Citrate synthase (gltA), Mycolicibacterium smegmatis

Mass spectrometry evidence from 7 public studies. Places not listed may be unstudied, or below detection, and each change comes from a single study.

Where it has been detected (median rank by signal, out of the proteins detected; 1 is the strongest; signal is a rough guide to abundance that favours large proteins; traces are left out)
  cultured cells	#68 of 3200 (6 studies, 53 to 190)

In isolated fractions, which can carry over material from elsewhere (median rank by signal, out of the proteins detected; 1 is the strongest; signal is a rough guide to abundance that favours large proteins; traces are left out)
  cultured cells, soluble fraction	#35 of 1600 (1 study)
  cultured cells, ribosomes	#420 of 3100 (1 study)